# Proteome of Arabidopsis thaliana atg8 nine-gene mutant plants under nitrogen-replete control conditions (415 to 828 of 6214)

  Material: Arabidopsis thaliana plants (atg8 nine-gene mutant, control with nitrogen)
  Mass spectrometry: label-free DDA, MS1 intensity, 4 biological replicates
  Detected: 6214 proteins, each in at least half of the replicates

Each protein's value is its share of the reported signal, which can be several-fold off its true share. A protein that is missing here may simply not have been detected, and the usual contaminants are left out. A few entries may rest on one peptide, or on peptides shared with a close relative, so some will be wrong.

Rank	Symbol	Protein	Amount (%)
415	At1g18270	Ketose-bisphosphate aldolase class-II family protein	0.045
416	At5g27470	Serine--tRNA ligase, cytoplasmic	0.045
417	HSP70-10	Heat shock 70 kDa protein 10, mitochondrial	0.045
418	GRF2	14-3-3-like protein GF14 omega	0.045
419	RPS2A	Small ribosomal subunit protein uS5z	0.045
420	ALDH2C4	Aldehyde dehydrogenase family 2 member C4	0.045
421	PMM	Phosphomannomutase	0.045
422	NTR2	Thioredoxin reductase 2	0.045
423	RPS27B	Small ribosomal subunit protein eS27y	0.044
424	TIF3A1	Eukaryotic translation initiation factor 3 subunit A	0.044
425	PHS1	Alpha-glucan phosphorylase 1	0.044
426	RPS10C	Small ribosomal subunit protein eS10x	0.044
427	TIF3C1	Eukaryotic translation initiation factor 3 subunit C	0.044
428	PGIC	Glucose-6-phosphate isomerase, cytosolic	0.044
429	NDPK2	Nucleoside diphosphate kinase II, chloroplastic	0.044
430	RPS23A	Small ribosomal subunit protein uS12z	0.044
431	RPT3	26S proteasome regulatory subunit 6B homolog	0.044
432	ACLA-3	ATP-citrate synthase alpha chain protein 3	0.044
433	HSP70-9	Heat shock 70 kDa protein 9, mitochondrial	0.044
434	AHB1	Anaerobic nitrite reductase AHB1	0.044
435	PDIL2-1	Protein disulfide-isomerase like 2-1	0.044
436	At3g62120	Proline--tRNA ligase, cytoplasmic	0.044
437	PYD1	Dihydropyrimidine dehydrogenase (NADP(+)), chloroplastic	0.043
438	FSD1	Superoxide dismutase [Fe] 1, chloroplastic	0.043
439	FUM1	Fumarate hydratase 1, mitochondrial	0.043
440	RGGC	RGG repeats nuclear RNA binding protein C	0.043
441	APT1	Adenine phosphoribosyltransferase 1, chloroplastic	0.043
442	PAG1	Proteasome subunit alpha type-3	0.043
443	NTF2B	Nuclear transport factor 2B	0.043
444	FKBP62	Peptidyl-prolyl cis-trans isomerase FKBP62	0.043
445	LHCB5	Chlorophyll a-b binding protein CP26, chloroplastic	0.043
446	JAL22	Jacalin-related lectin 22	0.043
447	CBSX3	CBS domain-containing protein CBSX3, mitochondrial	0.043
448	RPS19A	Small ribosomal subunit protein eS19z	0.043
449	At4g13780	Methionine--tRNA ligase, cytoplasmic	0.043
450	SUS1	Sucrose synthase 1	0.043
451	RPL11	Large ribosomal subunit protein uL11c	0.043
452	ACR11	ACT domain-containing protein ACR11	0.043
453	AED3	Aspartyl protease AED3	0.042
454	PAP13	Probable plastid-lipid-associated protein 13, chloroplastic	0.042
455	RPL4	Large ribosomal subunit protein uL4c	0.042
456	TWN2	Valine--tRNA ligase, mitochondrial 1	0.042
457	SOT18	Cytosolic sulfotransferase 18	0.042
458	GRF9	14-3-3-like protein GF14 mu	0.042
459	GSH2	Glutathione synthetase, chloroplastic	0.042
460	TIF3E1	Eukaryotic translation initiation factor 3 subunit E	0.042
461	MOD1	Enoyl-[acyl-carrier-protein] reductase [NADH], chloroplastic	0.042
462	GSL-OH	Probable 2-oxoacid dependent dioxygenase	0.042
463	PHB3	Prohibitin-3, mitochondrial	0.042
464	GGP1	Gamma-glutamyl peptidase 1	0.041
465	PXM16	Insulin-degrading enzyme-like 1, peroxisomal	0.041
466	At3g24170	Glutathione reductase, cytosolic	0.041
467	At1g52360	Coatomer subunit beta'-2	0.041
468	RPT1A	26S proteasome regulatory subunit 7 homolog A	0.041
469	RPS20A	Small ribosomal subunit protein uS10z/uS10x	0.041
470	RH38	DEAD-box ATP-dependent RNA helicase 38	0.041
471	LEC	Lectin-like protein LEC	0.041
472	RPT2B	26S proteasome regulatory subunit 4 homolog B	0.041
473	CLPP5	ATP-dependent Clp protease proteolytic subunit 5, chloroplastic	0.041
474	HACL	2-hydroxyacyl-CoA lyase	0.041
475	XYL1	Alpha-xylosidase 1	0.041
476	RPN7	26S proteasome non-ATPase regulatory subunit 6 homolog	0.04
477	At4g38220	aquaporin interactor	0.04
478	NRS/ER	Bifunctional dTDP-4-dehydrorhamnose 3,5-epimerase/dTDP-4-dehydrorhamnose reductase	0.04
479	BTR1	Protein BTR1	0.04
480	TUBB4	Tubulin beta-4 chain	0.04
481	CYS6	Cysteine proteinase inhibitor 6	0.04
482	PAPP5	Serine/threonine-protein phosphatase 5	0.04
483	RPP1A	Large ribosomal subunit protein P1w	0.04
484	ALDH11A3	NADP-dependent glyceraldehyde-3-phosphate dehydrogenase	0.04
485	At4g10480	Nascent polypeptide-associated complex subunit alpha-like protein 4	0.04
486	HEMB1	Delta-aminolevulinic acid dehydratase 1, chloroplastic	0.04
487	At1g14810	Semialdehyde dehydrogenase family protein	0.04
488	TSN1	Ribonuclease TUDOR 1	0.04
489	AT5G36700.1	2-phosphoglycolate phosphatase 1	0.04
490	At5g02240	Uncharacterized protein At5g02240	0.04
491	TSB1	Tryptophan synthase beta chain 1, chloroplastic	0.04
492	TUBB5	Tubulin beta-5 chain	0.04
493	PDIL1-2	Protein disulfide isomerase-like 1-2	0.04
494	GLN1-3	Glutamine synthetase cytosolic isozyme 1-3	0.04
495	PAA1	Proteasome subunit alpha type-6-A	0.04
496	VDAC1	Mitochondrial outer membrane protein porin 1	0.039
497	CNX1	Calnexin homolog 1	0.039
498	ARP7	Actin-related protein 7	0.039
499	NAD-ME2	NAD-dependent malic enzyme 2, mitochondrial	0.039
500	BIG	Auxin transport protein BIG	0.039
501	VLN2	Villin-2	0.039
502	HS1	Stress-response A/B barrel domain-containing protein HS1	0.039
503	ACX3	Acyl-coenzyme A oxidase 3, peroxisomal	0.039
504	KPNB1	Importin subunit beta-1	0.039
505	SFGH	S-formylglutathione hydrolase	0.039
506	At5g23830	MD-2-related lipid-recognition domain-containing protein	0.039
507	PDX13	Pyridoxal 5'-phosphate synthase subunit PDX1.3	0.039
508	RACK1B	Small ribosomal subunit protein RACK1y	0.038
509	RPL9	Large ribosomal subunit protein bL9c	0.038
510	TS1	Threonine synthase 1, chloroplastic	0.038
511	RABD2B	Ras-related protein RABD2b	0.038
512	UGE1	Bifunctional UDP-glucose 4-epimerase and UDP-xylose 4-epimerase 1	0.038
513	IBI1	Aspartate--tRNA ligase 2, cytoplasmic	0.038
514	PURA	Adenylosuccinate synthetase, chloroplastic	0.038
515	HSP70-7	Heat shock 70 kDa protein 7, chloroplastic	0.038
516	MP3	Probable steroid-binding protein 3	0.038
517	GSTL3	Glutathione S-transferase L3	0.038
518	RPS30A	Small ribosomal subunit protein eS30z/eS30y/eS30x	0.038
519	PGMP	Phosphoglucomutase, chloroplastic	0.037
520	EIF(ISO)4G1	Eukaryotic translation initiation factor isoform 4G-1	0.037
521	GEP	Probable glutamyl endopeptidase, chloroplastic	0.037
522	ALDH10A8	Aminoaldehyde dehydrogenase ALDH10A8, chloroplastic	0.037
523	At5g06290	2-Cys peroxiredoxin BAS1-like, chloroplastic	0.037
524	LACS4	Long chain acyl-CoA synthetase 4	0.037
525	HEME2	Uroporphyrinogen decarboxylase 2, chloroplastic	0.037
526	AT5G56350.1		0.037
527	SPDSYN1	Spermidine synthase 1	0.037
528	RPL6	Large ribosomal subunit protein uL6c	0.037
529	RPT5A	26S proteasome regulatory subunit 6A homolog A	0.037
530	APS1	Glucose-1-phosphate adenylyltransferase small subunit, chloroplastic	0.037
531	AIP1-2	Actin-interacting protein 1-2	0.037
532	PKP2	Plastidial pyruvate kinase 2	0.037
533	JAL34	Jacalin-related lectin 34	0.037
534	AT3G53990.1	Universal stress protein	0.036
535	APA1	Aspartic proteinase A1	0.036
536	AKR2A	Ankyrin repeat domain-containing protein 2A	0.036
537	BFRUCT3	Acid beta-fructofuranosidase 3, vacuolar	0.036
538	At3g23600	Dienelactone hydrolase domain-containing protein	0.036
539	NAP1;2	Nucleosome assembly protein 1;2	0.036
540	At2g40660	Nucleic acid-binding, OB-fold-like protein	0.036
541	TIF3F1	Eukaryotic translation initiation factor 3 subunit F	0.036
542	CLPP4	ATP-dependent Clp protease proteolytic subunit 4, chloroplastic	0.036
543	CP29B	RNA-binding protein CP29B, chloroplastic	0.036
544	APS2	ATP sulfurylase 2	0.036
545	At5g43830	DUF3700 domain-containing protein	0.036
546	DIM	Delta(24)-sterol reductase	0.035
547	RPL10A	Large ribosomal subunit protein uL16z	0.035
548	At1g74260	Probable phosphoribosylformylglycinamidine synthase, chloroplastic/mitochondrial	0.035
549	GRXC2	Glutaredoxin-C2	0.035
550	At5g04885	Uncharacterized protein At5g04885	0.035
551	CPN10-2	10 kDa chaperonin 2, chloroplastic	0.035
552	RPT4A	26S proteasome regulatory subunit 10B homolog A	0.035
553	PRF1	Profilin-1	0.035
554	PCK1	Phosphoenolpyruvate carboxykinase (ATP) 1	0.035
555	PAE2	Proteasome subunit alpha type-5-B	0.034
556	AIG2LB	AIG2-like protein B	0.034
557	CORI3	Cystine lyase CORI3	0.034
558	OXP1	5-oxoprolinase 1	0.034
559	FOLD2	Bifunctional protein FolD 2	0.034
560	RPL38A	Large ribosomal subunit protein eL38z/eL38y	0.034
561	PP2AA1	Serine/threonine-protein phosphatase 2A 65 kDa regulatory subunit A alpha isoform	0.034
562	MLP43	MLP-like protein 43	0.034
563	GRF6	14-3-3-like protein G-BOX factor 14 lambda	0.034
564	VHA-C	V-type proton ATPase subunit C	0.034
565	RPS3A	Small ribosomal subunit protein uS3z	0.034
566	RPN12A	26S proteasome non-ATPase regulatory subunit 8 homolog A	0.034
567	PMDH2	Malate dehydrogenase 2, peroxisomal	0.034
568	SDR4	Short-chain dehydrogenase reductase 4	0.034
569	PIP2-1	Aquaporin PIP2-1	0.034
570	TRXM2	Thioredoxin M2, chloroplastic	0.034
571	CPN10	10 kDa chaperonin, mitochondrial	0.034
572	SOT16	Cytosolic sulfotransferase 16	0.033
573	rps2	Small ribosomal subunit protein uS2c	0.033
574	UMK3	UMP-CMP kinase 3	0.033
575	SYNC1	Asparagine--tRNA ligase, cytoplasmic 1	0.033
576	RPS12A	Small ribosomal subunit protein eS12z	0.033
577	ASD1	Alpha-L-arabinofuranosidase 1	0.033
578	UBP13	Ubiquitin C-terminal hydrolase 13	0.033
579	DELTA-OAT	Ornithine aminotransferase, mitochondrial	0.033
580	ENO1	Enolase 1, chloroplastic	0.033
581	IDH5	Isocitrate dehydrogenase [NAD] catalytic subunit 5, mitochondrial	0.033
582	E1 ALPHA	Pyruvate dehydrogenase E1 component subunit alpha-1, mitochondrial	0.033
583	RPP0B	Large ribosomal subunit protein uL10y	0.033
584	RPS15A	Small ribosomal subunit protein uS19u	0.033
585	RPS7A	Small ribosomal subunit protein eS7z	0.033
586	PSRP2	Small ribosomal subunit protein cS22	0.033
587	FAB2	Stearoyl-[acyl-carrier-protein] 9-desaturase 7, chloroplastic	0.032
588	PER69	Peroxidase 69	0.032
589	PAD2	Proteasome subunit alpha type-7-B	0.032
590	ATX1	Copper transport protein ATX1	0.032
591	At1g16350	Inosine-5'-monophosphate dehydrogenase 2	0.032
592	CAD4	Cinnamyl alcohol dehydrogenase 4	0.032
593	MMT1	Methionine S-methyltransferase	0.032
594	At4g15390	HSR201 like protein	0.032
595	LPD1	Dihydrolipoyl dehydrogenase 1, mitochondrial	0.032
596	GER3	Germin-like protein subfamily 3 member 3	0.032
597	At5g55070	Dihydrolipoyllysine-residue succinyltransferase component of 2-oxoglutarate dehydrogenase complex 1, mitochondrial	0.032
598	VLN3	Villin-3	0.032
599	RRF	Ribosome-recycling factor, chloroplastic	0.032
600	At2g21870	Probable ATP synthase 24 kDa subunit, mitochondrial	0.032
601	At3g13860	Chaperonin CPN60-like 2, mitochondrial	0.032
602	EMB1027	Arginine--tRNA ligase, chloroplastic/mitochondrial	0.032
603	GLU2	Ferredoxin-dependent glutamate synthase 2, chloroplastic	0.032
604	CRT2	Calreticulin-2	0.032
605	At2g35040	MGS-like domain-containing protein	0.032
606	At3g17020	AT3g17020/K14A17_14	0.032
607	At3g08740	Elongation factor P (EF-P) family protein	0.032
608	CP33	RNA-binding protein CP33, chloroplastic	0.032
609	TIF3I1	Eukaryotic translation initiation factor 3 subunit I	0.031
610	At1g70730	Probable phosphoglucomutase, cytoplasmic 2	0.031
611	At1g13930	Nodulin-related protein 2	0.031
612	BIP1	Heat shock 70 kDa protein BIP1	0.031
613	CAM7	Calmodulin-7	0.031
614	ADG2	Glucose-1-phosphate adenylyltransferase large subunit 1, chloroplastic	0.031
615	NUDT3	Nudix hydrolase 3	0.031
616	TRN1	Transportin-1	0.031
617	DHQS	3-dehydroquinate synthase, chloroplastic	0.031
618	At5g10920	Argininosuccinate lyase, chloroplastic	0.031
619	LTA2	Dihydrolipoyllysine-residue acetyltransferase component 4 of pyruvate dehydrogenase complex, chloroplastic	0.031
620	CARA	Carbamoyl phosphate synthase small chain, chloroplastic	0.031
621	RPL28A	Large ribosomal subunit protein eL28z	0.031
622	At5g26710	Glutamate--tRNA ligase, cytoplasmic	0.031
623	RPS3AB	Small ribosomal subunit protein eS1y	0.031
624	GRF4	14-3-3-like protein GF14 phi	0.031
625	SAR1A	Small COPII coat GTPase SAR1A	0.031
626	At3g02760	Histidine--tRNA ligase, cytoplasmic	0.031
627	MDAR3	Monodehydroascorbate reductase 3	0.031
628	DPE2	4-alpha-glucanotransferase DPE2	0.031
629	NAA15	N-terminal acetyltransferase A complex auxiliary subunit NAA15	0.031
630	At1g12230	transaldolase	0.03
631	PAB4	Polyadenylate-binding protein 4	0.03
632	At3g52300	ATP synthase subunit d, mitochondrial	0.03
633	GDI1	Guanosine nucleotide diphosphate dissociation inhibitor 1	0.03
634	PBF1	Proteasome subunit beta type-1	0.03
635	HISN4	Imidazole glycerol phosphate synthase hisHF, chloroplastic	0.03
636	ADK2	Adenosine kinase 2	0.03
637	GAL1	Galactokinase	0.03
638	CSP41A	Chloroplast stem-loop binding protein of 41 kDa a, chloroplastic	0.03
639	AT1G29250.1	INVOLVED IN rRNA PROCESSING 5	0.03
640	At1g67280	Probable lactoylglutathione lyase, chloroplastic	0.03
641	RPS13	Small ribosomal subunit protein uS13c	0.03
642	JAL33	Jacalin-related lectin 33	0.03
643	ACX4	Acyl-coenzyme A oxidase 4, peroxisomal	0.03
644	NIA2	Nitrate reductase [NADH] 2	0.03
645	PGL3	6-phosphogluconolactonase 3, chloroplastic	0.03
646	NMT1	Phosphoethanolamine N-methyltransferase 1	0.03
647	EMB3003	Dihydrolipoyllysine-residue acetyltransferase component 5 of pyruvate dehydrogenase complex, chloroplastic	0.03
648	SUR1	S-alkyl-thiohydroximate lyase SUR1	0.03
649	EIF2B	Eukaryotic translation initiation factor 2 subunit beta	0.03
650	DHAR3	Glutathione S-transferase DHAR3, chloroplastic	0.029
651	AT1G70770.1		0.029
652	TIC110	Protein TIC110, chloroplastic	0.029
653	CAS	Exportin-2	0.029
654	AT5G25757.1		0.029
655	MLP28	MLP-like protein 28	0.029
656	At1g19130	RmlC-like jelly roll fold protein	0.029
657	IQD32	Protein IQ-DOMAIN 32	0.029
658	At4g22670	FAM10 family protein At4g22670	0.029
659	rps4	Small ribosomal subunit protein uS4c	0.029
660	BCAT3	Branched-chain-amino-acid aminotransferase 3, chloroplastic	0.029
661	At5g58330	Malate dehydrogenase [NADP], chloroplastic	0.029
662	rps5	Small ribosomal subunit protein uS5c	0.029
663	RPN11	26S proteasome non-ATPase regulatory subunit 14 homolog	0.029
664	ALDH12A1	Delta-1-pyrroline-5-carboxylate dehydrogenase 12A1, mitochondrial	0.029
665	NMT2	Phosphoethanolamine N-methyltransferase 2	0.029
666	RBG7	Glycine-rich RNA-binding protein 7	0.029
667	AIG2B	Protein AIG2 B	0.029
668	PAP17	Purple acid phosphatase 17	0.029
669	DTC	Mitochondrial dicarboxylate/tricarboxylate transporter DTC	0.029
670	At2g45300	3-phosphoshikimate 1-carboxyvinyltransferase, chloroplastic	0.029
671	PDIL1-3	Protein disulfide isomerase-like 1-3	0.028
672	CYTB5-E	Cytochrome b5 isoform E	0.028
673	At4g27450	HYPOXIA RESPONSE UNKNOWN PROTEIN 54	0.028
674	RPP3B	Large ribosomal subunit protein P3y	0.028
675	rps8	Small ribosomal subunit protein uS8c	0.028
676	PAB1	Proteasome subunit alpha type-2-A	0.028
677	rps3	Small ribosomal subunit protein uS3c	0.028
678	STR1	Thiosulfate/3-mercaptopyruvate sulfurtransferase 1, mitochondrial	0.028
679	PER22	Peroxidase 22	0.028
680	AKHSDH1	Bifunctional aspartokinase/homoserine dehydrogenase 1, chloroplastic	0.028
681	At3g62530	Uncharacterized protein At3g62530	0.028
682	PYRB	Aspartate carbamoyltransferase, chloroplastic	0.028
683	PGD1	6-phosphogluconate dehydrogenase, decarboxylating 1, chloroplastic	0.028
684	SBP1	Selenium-binding protein 1	0.028
685	CCH	Copper transport protein CCH	0.028
686	CHC2	Clathrin heavy chain 2	0.028
687	GDH1	Glycine cleavage system H protein 1, mitochondrial	0.028
688	GAPCP1	Glyceraldehyde-3-phosphate dehydrogenase GAPCP1, chloroplastic	0.028
689	IDH1	Isocitrate dehydrogenase [NAD] regulatory subunit 1, mitochondrial	0.027
690	CBR2	NADH-cytochrome b5 reductase-like protein	0.027
691	At3g58140	Phenylalanine--tRNA ligase, chloroplastic/mitochondrial	0.027
692	At5g63680	Pyruvate kinase	0.027
693	DAPF	Diaminopimelate epimerase, chloroplastic	0.027
694	GSTF6	Glutathione S-transferase F6	0.027
695	RPL15	Large ribosomal subunit protein uL15c	0.027
696	PER21	Peroxidase 21	0.027
697	GAPA2	Glyceraldehyde-3-phosphate dehydrogenase GAPA2, chloroplastic	0.027
698	MSD1	Superoxide dismutase [Mn] 1, mitochondrial	0.027
699	IAR4	Pyruvate dehydrogenase E1 component subunit alpha-2, mitochondrial	0.027
700	CYS1	Cysteine proteinase inhibitor 1	0.027
701	RIDA	Reactive Intermediate Deaminase A, chloroplastic	0.027
702	VEP1	3-oxo-Delta(4,5)-steroid 5-beta-reductase	0.027
703	At3g08943	ARM repeat superfamily protein	0.027
704	WIN1	Acetylornithine aminotransferase, chloroplastic/mitochondrial	0.027
705	DRP1A	Phragmoplastin DRP1A	0.027
706	ASP3	Aspartate aminotransferase 3, chloroplastic	0.027
707	At5g19440	NAD-dependent epimerase/dehydratase domain-containing protein	0.027
708	RPS28A	Small ribosomal subunit protein eS28z/eS28y	0.026
709	GLDP2	Glycine dehydrogenase (decarboxylating) 2, mitochondrial	0.026
710	TIP1-2	Aquaporin TIP1-2	0.026
711	At5g08530	NADH dehydrogenase [ubiquinone] flavoprotein 1, mitochondrial	0.026
712	UPP	Uracil phosphoribosyltransferase, chloroplastic	0.026
713	AT1G74910.2	KONJAC 1	0.026
714	RPL36A	Large ribosomal subunit protein eL36z	0.026
715	CAD5	Cinnamyl alcohol dehydrogenase 5	0.026
716	ALDH10A9	Aminoaldehyde dehydrogenase ALDH10A9, peroxisomal	0.026
717	BXL1	Beta-D-xylosidase 1	0.026
718	KAB1	Probable voltage-gated potassium channel subunit beta	0.026
719	FPS1	Farnesyl pyrophosphate synthase 1, mitochondrial	0.026
720	OTC	Ornithine transcarbamylase, chloroplastic	0.026
721	At3g15360	Thioredoxin M4, chloroplastic	0.026
722	AOR	NADPH-dependent alkenal/one oxidoreductase, chloroplastic	0.026
723	RPN9A	26S proteasome non-ATPase regulatory subunit 13 homolog A	0.026
724	At1g18070	T10F20.8 protein	0.026
725	At1g14960	(thale cress) hypothetical protein	0.026
726	psaB	Photosystem I P700 chlorophyll a apoprotein A2	0.025
727	RPL7AA	Large ribosomal subunit protein eL8z	0.025
728	PORB	Protochlorophyllide reductase B, chloroplastic	0.025
729	At1g21440	At1g21440	0.025
730	CML14	Probable calcium-binding protein CML14	0.025
731	PRP19B	Pre-mRNA-processing factor 19 homolog 2	0.025
732	IPMS1	2-isopropylmalate synthase 1, chloroplastic	0.025
733	ACO4	1-aminocyclopropane-1-carboxylate oxidase 4	0.025
734	RPE	Ribulose-5-phosphate-3-epimerase, chloroplastic	0.025
735	At2g32520	Alpha/beta-Hydrolases superfamily protein	0.025
736	PAF1	Proteasome subunit alpha type-1-A	0.025
737	At1g03680	Thioredoxin M1, chloroplastic	0.025
738	ATPC	ATP synthase subunit gamma, mitochondrial	0.025
739	XK2	Xylulose kinase 2	0.025
740	HPR2	Glyoxylate/hydroxypyruvate reductase A HPR2	0.025
741	At5g05010	Coatomer subunit delta	0.025
742	AT5G36210.1		0.025
743	SHM3	Serine hydroxymethyltransferase 3, chloroplastic	0.025
744	HSP90-6	Heat shock protein 90-6, mitochondrial	0.025
745	GLYK	D-glycerate 3-kinase, chloroplastic	0.025
746	UP3	Stress-response A/B barrel domain-containing protein UP3	0.025
747	BIG5	Brefeldin A-inhibited guanine nucleotide-exchange protein 5	0.025
748	PMDH1	Malate dehydrogenase 1, peroxisomal	0.025
749	At2g14880	DM2 domain-containing protein	0.025
750	ARD3	Acireductone dioxygenase 3	0.024
751	HISN8	Histidinol dehydrogenase, chloroplastic	0.024
752	At3g54400	Peptidase A1 domain-containing protein	0.024
753	AT5G17710.2	embryo defective 1241, Chloroplast GrpE 1	0.024
754	PBA1	Proteasome subunit beta type-6	0.024
755	CP29A	29 kDa ribonucleoprotein, chloroplastic	0.024
756	G6PD6	Glucose-6-phosphate 1-dehydrogenase 6, cytoplasmic	0.024
757	PAP26	Bifunctional purple acid phosphatase 26	0.024
758	LFNR1	Ferredoxin--NADP reductase, leaf isozyme 1, chloroplastic	0.024
759	GPX8	Probable glutathione peroxidase 8	0.024
760	rpl20	Large ribosomal subunit protein bL20c	0.024
761	UPL2	E3 ubiquitin-protein ligase UPL2	0.024
762	CYTC-1	Cytochrome c-1	0.024
763	CXE12	Probable carboxylesterase 12	0.024
764	RPL28C	Large ribosomal subunit protein eL28y	0.024
765	PSBO1	Oxygen-evolving enhancer protein 1-1, chloroplastic	0.024
766	FFC	Signal recognition particle subunit SRP54, chloroplastic	0.024
767	GLYR1	Glyoxylate/succinic semialdehyde reductase 1	0.024
768	ACC1	Acetyl-CoA carboxylase 1	0.024
769	RPS24B	Small ribosomal subunit protein eS24y	0.024
770	GLY3	Persulfide dioxygenase ETHE1 homolog, mitochondrial	0.024
771	At4g19880	Uncharacterized protein At4g19880	0.024
772	DHAR2	Glutathione S-transferase DHAR2	0.024
773	AT2G30200.1	EMBRYO DEFECTIVE 3147, malonyl CoA-ACP malonyltransferase	0.024
774	PATL2	Patellin-2	0.024
775	SDH1-1	Succinate dehydrogenase [ubiquinone] flavoprotein subunit 1, mitochondrial	0.024
776	REC1	Protein REDUCED CHLOROPLAST COVERAGE 1	0.024
777	UGGT	UDP-glucose:glycoprotein glucosyltransferase	0.024
778	At1g60420	Probable nucleoredoxin 1	0.023
779	FER1	Ferritin-1, chloroplastic	0.023
780	CAP1	Cyclase-associated protein 1	0.023
781	RPL10AB	Large ribosomal subunit protein uL1y	0.023
782	AMC4	Metacaspase-4	0.023
783	At1g04170	eukaryotic translation initiation factor 2 gamma subunit	0.023
784	At1g72550	Phenylalanine--tRNA ligase beta subunit, cytoplasmic	0.023
785	GSTU13	Glutathione S-transferase U13	0.023
786	ENODL2	Early nodulin-like protein 2	0.023
787	AT3G53750.1	actin 3	0.023
788	TPS7	Probable alpha,alpha-trehalose-phosphate synthase [UDP-forming] 7	0.023
789	SAL1	3'(2'),5'-bisphosphate nucleotidase 1	0.023
790	MUR1	GDP-mannose 4,6 dehydratase 2	0.023
791	HOP1	Hsp70-Hsp90 organizing protein 1	0.023
792	At4g16765	2-oxoglutarate (2OG) and Fe(II)-dependent oxygenase superfamily protein	0.023
793	G6PD2	Glucose-6-phosphate 1-dehydrogenase 2, chloroplastic	0.023
794	STIC2	Nucleoid-associated protein At2g24020, chloroplastic	0.023
795	PAB2	Polyadenylate-binding protein 2	0.023
796	RPP1C	Large ribosomal subunit protein P1y	0.023
797	rpl2-A	Large ribosomal subunit protein uL2cz/uL2cy	0.023
798	At3g59020	Importin beta-like SAD2 homolog	0.023
799	FAP1	Fatty-acid-binding protein 1	0.023
800	At5g13450	ATP synthase subunit O, mitochondrial	0.023
801	SAM2	S-adenosylmethionine synthase 2	0.023
802	At1g47710	Serpin-ZX	0.023
803	APP1	Aminopeptidase P1	0.023
804	AER	NADPH-dependent oxidoreductase 2-alkenal reductase	0.023
805	RPL10	Large ribosomal subunit protein uL10c	0.022
806	At2g40290	Eukaryotic translation initiation factor 2 subunit alpha homolog	0.022
807	RFS6	Probable galactinol--sucrose galactosyltransferase 6	0.022
808	At1g68590	Small ribosomal subunit protein cS23z	0.022
809	PBE1	Proteasome subunit beta type-5-A	0.022
810	CSY3	Citrate synthase 3, peroxisomal	0.022
811	ALDH5F1	Succinate-semialdehyde dehydrogenase, mitochondrial	0.022
812	JAL11	Jacalin-related lectin 11	0.022
813	RGP5	Probable UDP-arabinopyranose mutase 5	0.022
814	PBG1	Proteasome subunit beta type-4	0.022
815	rpl16	Large ribosomal subunit protein uL16c	0.022
816	PAC1	Proteasome subunit alpha type-4-A	0.022
817	SBT2.3	Subtilisin-like protease SBT2.3	0.022
818	PBD1	Proteasome subunit beta type-2-A	0.022
819	At3g18790	(thale cress) hypothetical protein	0.022
820	NSH3	Nucleoside hydrolase 3	0.022
821	At5g14590	Isocitrate dehydrogenase [NADP], chloroplastic/mitochondrial	0.022
822	At5g43745	Putative ion channel POLLUX-like 2	0.022
823	ALS	Acetolactate synthase, chloroplastic	0.022
824	FLA2	Fasciclin-like arabinogalactan protein 2	0.022
825	CDSP32	Thioredoxin-like protein CDSP32, chloroplastic	0.022
826	EMB1467	NADH dehydrogenase [ubiquinone] iron-sulfur protein 1, mitochondrial	0.022
827	RPS20	Small ribosomal subunit protein bS20c	0.022
828	PHB2	Prohibitin-2, mitochondrial	0.022